Proteome of human high-grade serous ovarian carcinoma tissue [1-218 of 8939]

Frozen tumour tissue from women with high-grade serous ovarian carcinoma was lysed whole, digested with trypsin and measured by data-independent acquisition mass spectrometry. This is the most common and most aggressive type of ovarian cancer, and many cases are thought to begin in the epithelium of the fallopian tube fimbria. The study examined how lactate and protein lactylation relate to tumour behaviour.

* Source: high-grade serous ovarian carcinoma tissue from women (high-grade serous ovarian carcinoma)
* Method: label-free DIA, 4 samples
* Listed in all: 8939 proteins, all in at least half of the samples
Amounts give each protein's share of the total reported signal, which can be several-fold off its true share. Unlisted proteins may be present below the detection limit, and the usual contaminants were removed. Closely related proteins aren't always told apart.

rank,symbol,protein,amount (%)
1,HBB,Hemoglobin subunit beta,4.2
2,ALB,Albumin,2.6
3,HBA1,Hemoglobin subunit alpha,2.2
4,ACTG1,"Actin, cytoplasmic 2",1
5,GAPDH,Glyceraldehyde-3-phosphate dehydrogenase,0.84
6,S100A6,Protein S100-A6,0.83
7,EEF1A1,Elongation factor 1-alpha 1,0.62
8,H2BC12/H2BC12L/H2BC5/…,Histone H2B type 1-K,0.61
9,LDHA,L-lactate dehydrogenase A chain,0.57
10,PKM,Pyruvate kinase PKM,0.53
11,TRAP1,"Heat shock protein 75 kDa, mitochondrial",0.52
12,ENO1,Alpha-enolase,0.51
13,VIM,Vimentin,0.51
14,PTMA,Prothymosin alpha,0.51
15,SERPINA1,Alpha-1-antitrypsin,0.49
16,CFL1,Cofilin-1,0.45
17,H2AC4/H2AC25/H2AC6,Histone H2A type 1-B/E,0.44
18,RPS27A,Ubiquitin-ribosomal protein eS31 fusion protein,0.43
19,YWHAE,14-3-3 protein epsilon,0.43
20,TPM4,Tropomyosin alpha-4 chain,0.43
21,IGHG1,Immunoglobulin heavy constant gamma 1,0.42
22,PPIA,Peptidyl-prolyl cis-trans isomerase A,0.41
23,TUBA1C,Tubulin alpha-1C chain,0.4
24,ORM1,Alpha-1-acid glycoprotein 1,0.38
25,PGK1,Phosphoglycerate kinase 1,0.38
26,ALDOA,Fructose-bisphosphate aldolase A,0.36
27,TPI1,Triosephosphate isomerase,0.36
28,YWHAZ,14-3-3 protein zeta/delta,0.34
29,TUBB4B,Tubulin beta-4B chain,0.34
30,H1-4,Histone H1.4,0.34
31,SFN,14-3-3 protein sigma,0.33
32,TUBB,Tubulin beta chain,0.33
33,TMSB4X,Thymosin beta-4,0.32
34,LDHB,L-lactate dehydrogenase B chain,0.32
35,IGKC,Immunoglobulin kappa constant,0.32
36,RAN,GTP-binding nuclear protein Ran,0.3
37,PFN1,Profilin-1,0.3
38,HSP90AA1,Heat shock protein HSP 90-alpha,0.3
39,TF,Serotransferrin,0.29
40,NME2,Nucleoside diphosphate kinase B,0.29
41,GSTP1,Glutathione S-transferase P,0.28
42,H4C1,Histone H4,0.27
43,HSPB1,Heat shock protein beta-1,0.27
44,MDH2,"Malate dehydrogenase, mitochondrial",0.26
45,HSP90AB1,Heat shock protein HSP 90-beta,0.26
46,LGALS1,Galectin-1,0.26
47,ANXA2,Annexin A2,0.25
48,SLC25A5,ADP/ATP translocase 2,0.24
49,HSPA8,Heat shock cognate 71 kDa protein,0.24
50,HBD,Hemoglobin subunit delta,0.23
51,PSAP,Prosaposin,0.23
52,PRDX2,Peroxiredoxin-2,0.23
53,PRDX1,Peroxiredoxin-1,0.23
54,HP,Haptoglobin,0.22
55,APOA1,Apolipoprotein A-I,0.22
56,PRDX6,Peroxiredoxin-6,0.22
57,HSPE1,"10 kDa heat shock protein, mitochondrial",0.21
58,IGHG3,Immunoglobulin heavy constant gamma 3,0.21
59,CALM1/CALM2/CALM3,Calmodulin-1,0.21
60,HSP90B1,Endoplasmin,0.2
61,KRT8,"Keratin, type II cytoskeletal 8",0.2
62,AHNAK,Neuroblast differentiation-associated protein AHNAK,0.2
63,HSPD1,"60 kDa heat shock protein, mitochondrial",0.19
64,APOA2,Apolipoprotein A-II,0.19
65,PDIA3,Protein disulfide-isomerase A3,0.19
66,HPX,Hemopexin,0.19
67,PRDX5,"Peroxiredoxin-5, mitochondrial",0.19
68,KRT19,"Keratin, type I cytoskeletal 19",0.19
69,LCP1,Plastin-2,0.18
70,RPL6,Large ribosomal subunit protein eL6,0.18
71,TMSB10,Thymosin beta-10,0.18
72,ANXA5,Annexin A5,0.18
73,HNRNPC,Heterogeneous nuclear ribonucleoproteins C1/C2,0.17
74,IGHA1,Immunoglobulin heavy constant alpha 1,0.17
75,PCBP1,Poly(rC)-binding protein 1,0.17
76,RAB1B,Ras-related protein Rab-1B,0.17
77,P4HB,Protein disulfide-isomerase,0.17
78,PEBP1,Phosphatidylethanolamine-binding protein 1,0.17
79,PPIB,Peptidyl-prolyl cis-trans isomerase B,0.16
80,HSPA1A/HSPA1B,Heat shock 70 kDa protein 1A,0.16
81,IGHG2,Immunoglobulin heavy constant gamma 2,0.16
82,H3-7,Histone H3-7,0.16
83,HMGB1,High mobility group protein B1,0.16
84,PHB1,Prohibitin 1,0.15
85,PSME1,Proteasome activator complex subunit 1,0.15
86,C3,Complement C3,0.15
87,TUBA4A,Tubulin alpha-4A chain,0.15
88,HSPA5,Endoplasmic reticulum chaperone BiP,0.15
89,IGLL5,Immunoglobulin lambda-like polypeptide 5,0.15
90,XPNPEP3,Xaa-Pro aminopeptidase 3,0.15
91,CALR,Calreticulin,0.15
92,RPL4,Large ribosomal subunit protein uL4,0.15
93,CS,"Citrate synthase, mitochondrial",0.14
94,RPLP2,Large ribosomal subunit protein P2,0.14
95,CLIC1,Chloride intracellular channel protein 1,0.14
96,MIF,Macrophage migration inhibitory factor,0.14
97,MDH1,"Malate dehydrogenase, cytoplasmic",0.14
98,ARF1,ADP-ribosylation factor 1,0.14
99,EEF2,Elongation factor 2,0.14
100,NCL,Nucleolin,0.14
101,TKT,Transketolase,0.13
102,RPS4X,"Small ribosomal subunit protein eS4, X isoform",0.13
103,ATP5F1B,"ATP synthase F(1) complex subunit beta, mitochondrial",0.13
104,SNX18,Sorting nexin-18,0.13
105,GPI,Glucose-6-phosphate isomerase,0.13
106,PSMB1,Proteasome subunit beta type-1,0.13
107,PHB2,Prohibitin-2,0.13
108,CTSD,Cathepsin D,0.13
109,MSN,Moesin,0.13
110,EEF1B2,Elongation factor 1-beta,0.13
111,CA1,Carbonic anhydrase 1,0.13
112,PGAM1,Phosphoglycerate mutase 1,0.12
113,RPS6,Small ribosomal subunit protein eS6,0.12
114,HNRNPK,Heterogeneous nuclear ribonucleoprotein K,0.12
115,PPA1,Inorganic pyrophosphatase,0.12
116,RAB28,Ras-related protein Rab-28,0.12
117,TAGLN2,Transgelin-2,0.12
118,CRIP1,Cysteine-rich protein 1,0.12
119,H1-5,Histone H1.5,0.12
120,SOD1,Superoxide dismutase [Cu-Zn],0.12
121,SLC25A3,Solute carrier family 25 member 3,0.12
122,ABCE1,ATP-binding cassette sub-family E member 1,0.12
123,TXN,Thioredoxin,0.12
124,IDH2,"Isocitrate dehydrogenase [NADP], mitochondrial",0.12
125,ATP5F1A,"ATP synthase F(1) complex subunit alpha, mitochondrial",0.12
126,VDAC2,Non-selective voltage-gated ion channel VDAC2,0.12
127,RPS3,Small ribosomal subunit protein uS3,0.12
128,RPS16,Small ribosomal subunit protein uS9,0.12
129,S100A11,Protein S100-A11,0.11
130,ANXA1,Annexin A1,0.11
131,CTSB,Cathepsin B,0.11
132,RPL12,Large ribosomal subunit protein uL11,0.11
133,HNRNPA2B1,Heterogeneous nuclear ribonucleoproteins A2/B1,0.11
134,KRT18,"Keratin, type I cytoskeletal 18",0.11
135,SET,Protein SET,0.11
136,MYH9,Myosin-9,0.11
137,S100A4,Protein S100-A4,0.11
138,GDI2,Rab GDP dissociation inhibitor beta,0.11
139,GANAB,Neutral alpha-glucosidase AB,0.11
140,S100A10,Protein S100-A10,0.11
141,CYCS,Cytochrome c,0.11
142,ATP5MG,"ATP synthase F(0) complex subunit g, mitochondrial",0.11
143,SUMO2,Small ubiquitin-related modifier 2,0.11
144,RPS25,Small ribosomal subunit protein eS25,0.11
145,RPS13,Small ribosomal subunit protein uS15,0.11
146,RHOA,Transforming protein RhoA,0.11
147,HSPA9,"Stress-70 protein, mitochondrial",0.11
148,VCP,Transitional endoplasmic reticulum ATPase,0.1
149,RPL7,Large ribosomal subunit protein uL30,0.1
150,RPL8,Large ribosomal subunit protein uL2,0.1
151,PRKCSH,Glucosidase 2 subunit beta,0.1
152,HNRNPU,Heterogeneous nuclear ribonucleoprotein U,0.1
153,RPLP1,Large ribosomal subunit protein P1,0.1
154,RAP1A,Ras-related protein Rap-1A,0.1
155,CANX,Calnexin,0.1
156,EIF4A1,Eukaryotic initiation factor 4A-I,0.1
157,RPL18,Large ribosomal subunit protein eL18,0.1
158,CSTB,Cystatin-B,0.1
159,EEF1D,Elongation factor 1-delta,0.096
160,IGHG4,Immunoglobulin heavy constant gamma 4,0.096
161,PTMS,Parathymosin,0.096
162,ERP29,Endoplasmic reticulum resident protein 29,0.096
163,SERPINH1,Serpin H1,0.095
164,HSP90AB2P,Putative heat shock protein HSP 90-beta 2,0.095
165,RPL13,Large ribosomal subunit protein eL13,0.095
166,RPL23A,Large ribosomal subunit protein uL23,0.094
167,RACK1,Small ribosomal subunit protein RACK1,0.094
168,H3C1/H3-3A/H3C15,Histone H3.1,0.094
169,ACTA1,"Actin, alpha skeletal muscle",0.093
170,CLTC,Clathrin heavy chain 1,0.093
171,MYL6,Myosin light polypeptide 6,0.093
172,RPS20,Small ribosomal subunit protein uS10,0.093
173,EEF1G,Elongation factor 1-gamma,0.092
174,RPL27,Large ribosomal subunit protein eL27,0.092
175,SNCG,Gamma-synuclein,0.092
176,HNRNPA1,Heterogeneous nuclear ribonucleoprotein A1,0.091
177,RPL7A,Large ribosomal subunit protein eL8,0.09
178,YWHAG,14-3-3 protein gamma,0.089
179,VDAC1,Non-selective voltage-gated ion channel VDAC1,0.089
180,NPM1,Nucleophosmin,0.089
181,PDIA6,Protein disulfide-isomerase A6,0.088
182,HNRNPA3,Heterogeneous nuclear ribonucleoprotein A3,0.088
183,HLA-A,"HLA class I histocompatibility antigen, A alpha chain",0.088
184,RPS2,Small ribosomal subunit protein uS5,0.088
185,RPL29,Large ribosomal subunit protein eL29,0.088
186,RPSA,Small ribosomal subunit protein uS2,0.088
187,CLU,Clusterin,0.087
188,FGB,Fibrinogen beta chain,0.087
189,UBA1,Ubiquitin-like modifier-activating enzyme 1,0.087
190,CCT8,T-complex protein 1 subunit theta,0.087
191,PAFAH1B2,Platelet-activating factor acetylhydrolase IB subunit alpha2,0.086
192,TPM3,Tropomyosin alpha-3 chain,0.085
193,LMNA,Prelamin-A/C,0.085
194,RPS7,Small ribosomal subunit protein eS7,0.085
195,HNRNPD,Heterogeneous nuclear ribonucleoprotein D0,0.085
196,SERPINA3,Alpha-1-antichymotrypsin,0.085
197,RPL14,Large ribosomal subunit protein eL14,0.084
198,RPS9,Small ribosomal subunit protein uS4,0.084
199,RPS3A,Small ribosomal subunit protein eS1,0.084
200,RPL27A,Large ribosomal subunit protein uL15,0.084
201,GLO1,Lactoylglutathione lyase,0.084
202,YWHAB,14-3-3 protein beta/alpha,0.083
203,RPS10,Small ribosomal subunit protein eS10,0.083
204,RPS19,Small ribosomal subunit protein eS19,0.082
205,TUFM,"Elongation factor Tu, mitochondrial",0.081
206,COX5B,"Cytochrome c oxidase subunit 5B, mitochondrial",0.081
207,SFPQ,"Splicing factor, proline- and glutamine-rich",0.08
208,RPL26,Large ribosomal subunit protein uL24,0.08
209,PCBP2,Poly(rC)-binding protein 2,0.08
210,RAB14,Ras-related protein Rab-14,0.08
211,PPP2R5C,Serine/threonine-protein phosphatase 2A 56 kDa regulatory subunit gamma isoform,0.08
212,RPL10A,Large ribosomal subunit protein uL1,0.079
213,ARHGDIA,Rho GDP-dissociation inhibitor 1,0.079
214,GNA13,Guanine nucleotide-binding protein subunit alpha-13,0.079
215,MVB12A,Multivesicular body subunit 12A,0.079
216,DDT,D-dopachrome decarboxylase,0.079
217,GSN,Gelsolin,0.079
218,GNB2,Guanine nucleotide-binding protein G(I)/G(S)/G(T) subunit beta-2,0.078

Hemoglobin, albumin, immunoglobulins, alpha-1-antitrypsin and alpha-1-acid glycoprotein rank near the top, which reflects blood and plasma held in the resected tissue rather than tumour cells. Glycolytic enzymes such as GAPDH, LDHA, PKM, alpha-enolase, PGK1, aldolase A and triosephosphate isomerase are also prominent, with LDHA above LDHB, fitting the glycolytic metabolism typical of tumours. The epithelial 14-3-3 sigma (SFN) and the mesenchymal marker vimentin are both abundant, as expected of a tumour mixed with stroma.